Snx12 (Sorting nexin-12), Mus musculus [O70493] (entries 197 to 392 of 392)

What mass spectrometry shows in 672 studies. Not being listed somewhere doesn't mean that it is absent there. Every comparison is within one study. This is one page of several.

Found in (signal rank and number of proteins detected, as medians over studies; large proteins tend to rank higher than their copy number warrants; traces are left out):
* germinal vesicle oocytes  #1500 of 3800 (2 studies, 360 to 2700)
* cortical cultures (Mus musculus with Human alphaherpesvirus 1)  #1600 of 4100 (1 study)
* astrocytes  #2100 of 6800 (2 studies, 2000 to 2200)
* glomerular endothelial cells  #1600 of 4000 (1 study)
* neuroblastoma tumor  #2300 of 8200 (2 studies, 1600 to 3100)
* right atrium  #1900 of 5500 (2 studies, 1800 to 2000)
* quadriceps muscle  #1700 of 4200 (2 studies, 880 to 2500)
* monocytic MDSCs  #1100 of 1900 (1 study)
* colon  #1500 of 3300 (12 studies, middle half 1200 to 1600)
* bone marrow neutrophils  #1600 of 3700 (2 studies, 1400 to 1800)
* mIMCD-3 cells  #1900 of 5100 (2 studies, 1500 to 2300)
* Paneth cells (Mus musculus with Salmonella enterica)  #1800 of 4600 (1 study)
* gonadal adipose tissue  #2100 of 6400 (1 study)
* Paneth cells  #1800 of 4600 (1 study)
* blood plasma  #1300 of 2400 (1 study)
* Hoxb8 progenitor cells  #1800 of 4800 (1 study)
* naive CD4+ T cells  #1600 of 3500 (4 studies, 970 to 2300)
* granulosa cells  #1500 of 3200 (1 study)
* forebrain excitatory neurons  #1800 of 4700 (1 study)
* proximal colon  #2100 of 5900 (1 study)
* submandibular gland  #1700 of 3900 (1 study)
* left atrium  #2000 of 5300 (2 studies, 1900 to 2000)
* cultured hippocampal neurons  #1800 of 4400 (1 study)
* small intestine epithelium  #1900 of 4900 (1 study)
* tail tendon  #1300 of 2300 (1 study)
* alveolar type 2 cells  #1700 of 3700 (1 study)
* bone marrow monocytes  #1800 of 4100 (1 study)
* cecum  #1800 of 4200 (1 study)
* liver-recruited macrophages  #1900 of 4600 (1 study)
* neural stem cells  #1800 of 4000 (3 studies, 1500 to 1900)
* cortical neurons (Mus musculus with West Nile virus)  #1900 of 4800 (1 study)
* Ba/F3 cells  #2000 of 5300 (2 studies, 1400 to 2700)
* liver  #2000 of 5300 (63 studies, middle half 1600 to 2600)
* AML12 cells  #1800 of 4100 (3 studies, 1200 to 2100)
* circle of Willis  #1800 of 4000 (1 study)
* activated B cells  #2500 of 7800 (2 studies, 1600 to 3300)
* lymph node fibroblastic reticular cells  #1500 of 2800 (1 study)
* skeletal muscle  #1800 of 3700 (10 studies, middle half 1400 to 1800)
* retinal progenitor cells  #2000 of 4700 (1 study)
* tibialis anterior muscle  #1400 of 2400 (2 studies, 1200 to 1600)
* prefrontal cortex  #2200 of 5600 (4 studies, 960 to 3300)
* bone marrow pro/pre-B cells  #1900 of 4200 (1 study)
* rectus femoris muscle  #1500 of 2700 (1 study)
* bone marrow-derived dendritic cells  #1600 of 2900 (2 studies, 980 to 2200)
* left ventricle  #2100 of 4900 (4 studies, 1900 to 2800)
* heart  #2000 of 4500 (20 studies, middle half 1700 to 2600)
* synovial fluid  #1300 of 2000 (1 study)
* embryonic stem cells  #2200 of 5100 (22 studies, middle half 1100 to 2800)
* right ventricle  #2100 of 4900 (3 studies, 2000 to 2500)
* jejunum  #2500 of 6700 (2 studies, 1800 to 3200)
* mesangial cells  #1800 of 3500 (1 study)
* spinal cord neural stem cells  #2200 of 5400 (1 study)
* 3T3-L1 adipocytes  #1700 of 3000 (1 study)
* MH22a cells  #2400 of 6300 (1 study)
* osteoclasts  #1800 of 3400 (1 study)
* ileum  #2400 of 6100 (1 study)
* Pfa1 cells  #2000 of 4100 (1 study)
* thoracic aorta  #2800 of 7900 (1 study)
* brain endothelial cells  #2100 of 4300 (4 studies, 1600 to 2700)
* RAW264.7 cells (Mus musculus with Streptococcus suis)  #1700 of 2800 (1 study)
* cytotoxic T cells  #2600 of 6600 (5 studies, 2100 to 3200)
* B16-F10 cells  #2700 of 7400 (1 study)
* blood progenitor cells  #2900 of 8300 (1 study)
* gastruloids  #2300 of 5000 (1 study)
* MutuDC cells  #2600 of 6400 (1 study)
* NCU10K cells  #1900 of 3600 (1 study)
* lung tumor  #2300 of 5000 (2 studies, 1900 to 2600)
* muscle  #1900 of 3500 (2 studies, 1800 to 2100)
* Th17 cells  #2200 of 4600 (2 studies, 1600 to 2800)
* podocytes  #2400 of 5500 (2 studies, 1500 to 3300)
* AML cells  #2500 of 5600 (1 study)
* colon epithelial cells  #2500 of 5800 (4 studies, 1400 to 5300)
* gastric epithelial cells  #2300 of 4400 (1 study)
* preMegE bone marrow progenitors  #2300 of 4200 (1 study)
* primary hepatocytes  #2400 of 4900 (2 studies, 1700 to 3200)
* soleus muscle  #2500 of 4800 (5 studies, 990 to 2900)
* activated CD4+ T cells  #2500 of 4800 (1 study)
* mini-oocytes  #2800 of 6000 (1 study)
* NSC-34 cells  #2900 of 6300 (1 study)
* heart left ventricle  #2400 of 4200 (3 studies, 1700 to 3200)
* cortical astrocytes  #3000 of 6500 (1 study)
* E0771 cells  #2900 of 6000 (1 study)
* N9 microglia  #3000 of 6300 (1 study)
* hepatocytes  #2800 of 5300 (4 studies, 910 to 3200)
* intestinal organoids  #2800 of 5300 (2 studies, 2500 to 3200)
* preCFU-E bone marrow progenitors  #2600 of 4400 (1 study)
* adipose tissue  #3100 of 6500 (1 study)
* fetal liver HSPCs  #2400 of 3800 (1 study)
* KPK cells  #2400 of 3700 (1 study)
* Th2 cells  #3400 of 7200 (2 studies, 2700 to 4100)
* KP-1 cells  #2500 of 3600 (1 study)
* lineage-negative bone marrow cells  #2700 of 4000 (1 study)
* MIN6 cells  #3200 of 5600 (2 studies, 2000 to 4400)
* lymph node T cells  #3600 of 7000 (1 study)
* CGR8 cells  #3400 of 6000 (1 study)
* activated splenocytes  #3200 of 5000 (1 study)
* cardiomyocytes  #3400 of 5800 (2 studies, 3300 to 3500)
* diaphragm  #3700 of 6100 (1 study)
* round spermatids  #4000 of 7000 (1 study)
* ML-1 cells  #4200 of 7000 (1 study)

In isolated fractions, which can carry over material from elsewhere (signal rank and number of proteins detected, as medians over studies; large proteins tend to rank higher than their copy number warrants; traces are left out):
* liver, extracellular matrix  #400 of 2800 (1 study)
* kidney, nuclear extract  #650 of 7200 (1 study)
* hepatic stellate cells, cytosol  #450 of 3100 (1 study)
* hippocampus, cytosol  #900 of 7800 (1 study)
* mesothelial cells, cytosol  #690 of 4200 (1 study)
* cerebral cortex, cytosol  #970 of 8200 (1 study)
* bone marrow, cytoplasm  #960 of 7300 (1 study)
* C2C12 cells, cytoplasm  #990 of 6900 (1 study)
* hippocampus, synaptosomes  #850 of 5000 (3 studies, 650 to 1400)
* brain microvessels, microvascular fragments  #1200 of 9100 (1 study)
* hippocampus, P2 membrane fraction  #650 of 2900 (1 study)
* striatum, synaptosomes  #1100 of 7800 (1 study)
* lung, nuclear extract  #1100 of 7400 (1 study)
* cortical neuron soma, soma  #1000 of 5800 (1 study)
* cortical cultures, culture medium (Mus musculus with Human alphaherpesvirus 1)  #690 of 2600 (1 study)
* bone marrow neutrophils, neutrophil extracellular traps  #930 of 4600 (1 study)
* GT1-7 cells, light organelle pellet  #860 of 3500 (1 study)
* gonadal white adipocytes, culture medium  #1200 of 6900 (1 study)
* cerebral cortex, synaptosomes  #1400 of 8100 (1 study)
* pancreatic cancer cells, culture medium  #840 of 2800 (1 study)
* stem cells, chromatin  #1000 of 4300 (1 study)
* cortical neuron neurites, neurites  #1100 of 4500 (1 study)
* E0771 LM2 cells, plasma membrane  #970 of 3300 (1 study)
* GT1-7 cells, mitochondria  #1000 of 3400 (1 study)
* bone marrow, membranes  #1600 of 8500 (1 study)
* bone marrow neutrophils, neutrophil extracellular traps (Mus musculus with SFTS virus)  #1100 of 4200 (1 study)
* small intestinal epithelial cells, cytosol  #1300 of 4900 (1 study)
* brain, synaptoneurosomes  #1200 of 4300 (1 study)
* mesothelial cells, membranes  #1600 of 6000 (1 study)
* embryonic stem cells, chromatin  #2000 of 7900 (1 study)
* liver, nuclear extract  #1900 of 6500 (1 study)
* cerebral cortex, synaptoneurosomes  #2300 of 8600 (1 study)

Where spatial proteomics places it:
* cytoplasm  liver

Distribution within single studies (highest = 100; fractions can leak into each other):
* thymus 100, spleen 90, lung 81, kidney 26
* 4-cell embryo 100, late 1-cell embryo 94, late 2-cell embryo 91, MII oocytes 88, down to blastocyst 36
* brain 100, kidney 65, liver 48
* brain 100, subcutaneous white adipose tissue 73, lung 72, stomach 67, down to liver 27
* fractions of neural stem cells: cytosol 100, whole 88, nucleus 27
* fractions of 4T1 cells: blebbisomes 100, large extracellular vesicles 82, small extracellular vesicles 69, motile vesicles 44, down to 2800 g pellet 35

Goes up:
* high-fat diet vs normal chow diet — aorta arch of adult male Ldlr-/- mice — 1.5× (n=5)
* high-fat diet vs regular chow diet, 6 months — aorta of Ldlr-deficient mice — 2.4× (n=4)
* Compound 27 Elovl1 inhibitor (7 days) vs vehicle — membrane fraction of bone marrow cells from INR leukemic mice co-cultured with bone marrow endothelial cells — 1.5× (n=3)
* 4 weeks high-fat diet then 4 weeks chow vs 8 weeks regular chow — epididymal visceral white adipose tissue of mice — 2× (n=5)
* 120 h vs 0 h — mouse embryonic stem cell-derived gastruloids — 1.7× (n=3)
* 72 h vs 0 h — mouse embryonic stem cell-derived gastruloids — 1.7× (n=3)
* 96 h vs 0 h — mouse embryonic stem cell-derived gastruloids — 1.7× (n=3)
* high-fat diet vs regular chow diet, 6 months — liver of Ldlr-deficient mice — 2.2× (n=6)
* IL-4 vs untreated — cultured primary mouse mast cells — 1.7× (n=4)
* IgE and IL-4 vs untreated — cultured primary mouse mast cells — 1.8× (n=4)
* IgE and IL-33 vs untreated — cultured primary mouse mast cells — 1.9× (n=4)
* IL-4 and IL-33 vs untreated — cultured primary mouse mast cells — 2.6× (n=4)
* IgE, IL-4 and IL-33 vs untreated — cultured primary mouse mast cells — 2.4× (n=4)
* postnatal day 15 vs day 10 — oocytes isolated from mouse ovaries — 1.8× (n=6)
* IFN-γ activation vs resting — phagosomes isolated from RAW264.7 mouse macrophages — 2.3× (n=3)
* round spermatids vs late diplotene spermatocytes — sorted male germ cells from mouse testis — 4.8× (n=3)
* p300/CBP double knockout (day 5) vs wild type — tibialis anterior skeletal muscle of adult mice — 1.4× (n=3)
* human aromatase overexpression (AROM+) vs wild type — testis of 11-month-old male mice — 3.2× (n=3)

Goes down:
* LPS + IL-4 stimulation vs naive — primary B cells from mouse lymph nodes, activated in culture — 1.7× (n=3)
* TLR9 ligand added vs none, in wild-type B cells stimulated with anti-IgM and anti-CD40 — splenic CD23+ B cells from mice, purified and stimulated in vitro — 1.4× (n=4)
* TLR9 ligand added vs none, in Rock1 knockout B cells stimulated with anti-IgM and anti-CD40 — splenic CD23+ B cells from mice, purified and stimulated in vitro — 1.4× (n=4)
* anti-IgM + anti-CD40 (40 h) vs naive — B cells purified from lymph nodes of adult C57BL/6 mice — 1.7× (n=3)
* blastocyst vs full-grown oocyte — blastocysts from C57BL/6J female x PWK/PhJ male mice, cultured in vitro from 8-cell embryos vs full-grown oocytes of C57BL/6J female mice — 2.8× (n=2)
* CD3/CD28 activation for 48 h vs non-stimulated, empty vector — primary CD4+ T cells from mice transduced with an empty vector — 1.8× (n=4)
* wild-type C. rodentium-attached cells (6 dpi) vs uninfected — EpCAM+ colonic epithelial cells sorted from distal colon of C57BL/6 mice — 2.1× (n=3)
* CRM12 C. rodentium-attached cells (6 dpi) vs uninfected — EpCAM+ colonic epithelial cells sorted from distal colon of C57BL/6 mice — 2.3× (n=3)
* CYLD-deficient vs wild-type, day 3 of reprogramming — mouse embryonic fibroblasts and early iPSC colonies during reprogramming with Yamanaka factors — 1.7× (n=3)
* CYLD-deficient vs wild-type, day 4 of reprogramming — mouse embryonic fibroblasts and early iPSC colonies during reprogramming with Yamanaka factors — 2.1× (n=3)
* XO vs XX wild type — female 1.8 XX mouse embryonic stem cells — 1.6× (n=6)
* wild-type Citrobacter rodentium infection vs uninfected — intestinal epithelial cells isolated from the colon of mice — 1.4× (n=2)
* osmotic stress (sucrose 450 mosm/L, 24 h) vs control medium, both mock transfected — mouse embryonic fibroblast (MEF) cells — 1.5× (n=5)
* Ndufs4 knockout vs non-targeting control — allograft tumors of mouse melanoma cells grown in C57BL/6 mice — 1.7× (n=4)
* 4F mini-oocytes (day 21) vs in vivo fully grown oocytes — oocyte-like cells (mini-oocytes) induced in culture from mouse embryonic stem cells vs fully grown oocytes collected from ovaries of mice — 4× (n=3)
* zygotene vs leptotene spermatocytes — sorted male germ cells from mouse testis — 1.9× (n=3)
* early pachytene vs zygotene spermatocytes — sorted male germ cells from mouse testis — 1.7× (n=3)
* early diplotene vs late pachytene spermatocytes — sorted male germ cells from mouse testis — 1.7× (n=3)
* activated (CD11a-positive) vs control (CD11a-negative) CD4+ T cells, in P2rx7 knockout mice — flow-sorted splenic CD4+ T cells from Plasmodium chabaudi-infected mice at day 6 of infection — 1.6× (n=3)

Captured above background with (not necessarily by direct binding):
* APEX2 labeling vs APEX2-negative control — streptavidin pull-downs from medial forebrain bundle of adult mice with APEX2 expressed in dopaminergic neurons — quantified only in MFB APEX2 (n=4)

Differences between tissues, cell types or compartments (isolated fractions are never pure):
* MoVes vs large EVs — extracellular vesicles from mouse 4T1 breast cancer cells — 2.1× lower (n=3)
* brain capillary fraction vs whole brain lysate — Mus musculus — 5.2× lower (n=4)
* isolated brain endothelial cells vs full brain tissue — Mus musculus — 1.6× lower (n=4)
* GFP-positive interneurons vs GFP-negative cells, both sham — Mus musculus — 1.9× lower (n=6)
* kidney vs brain — Mus musculus — 1.6× lower (n=2)
* kidney vs liver, ZT4 — Mus musculus nuclear extract — 5× higher (n=3)
* kidney vs liver, ZT7 — Mus musculus nuclear extract — 4.2× higher (n=3)
* liver vs brain — Mus musculus — 2.1× lower (n=2)
* lung vs kidney — Mus musculus — 2.4× higher (n=3)
* nucleus vs whole cell input — mouse neural stem cells — 3.2× lower (n=4)
* nucleus vs cytosol — mouse neural stem cells — 3.8× lower (n=4)
* pDC vs cDC1 — Mus musculus — 1.6× higher (n=4)
* pDC vs cDC2 — Mus musculus — 1.9× higher (n=4)
* epithelial cell-enriched fraction vs whole jejunum tissue — Mus musculus — 2.2× lower (n=9)

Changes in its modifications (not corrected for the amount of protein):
* S2 phosphorylation (O70493): Fgfr2 lacking exon 18 overexpression vs GFP — mouse NMuMG mammary epithelial cells stably expressing the indicated construct — 1.7× higher (n=4)
* S73 phosphorylation (O70493): long-acting glucagon analogue vs vehicle, chow diet — liver of mice — 2.3× higher (n=4)
* S73 phosphorylation (O70493): 32 °C vs 37 °C, both in 350 mOsm/l medium — quiescent primary lung fibroblasts from mice, grown to confluence in culture — 2.4× lower (n=2)
* S73 phosphorylation (O70493): Fgfr2 lacking exon 18 vs full-length Fgfr2 — mouse NMuMG mammary epithelial cells stably expressing the indicated construct — 1.5× lower (n=4)
* S73 phosphorylation (O70493): Fgfr2 lacking exon 18 fused to Bicc1 vs full-length Fgfr2 fused to Bicc1 — mouse NMuMG mammary epithelial cells stably expressing the indicated construct — 1.8× lower (n=3)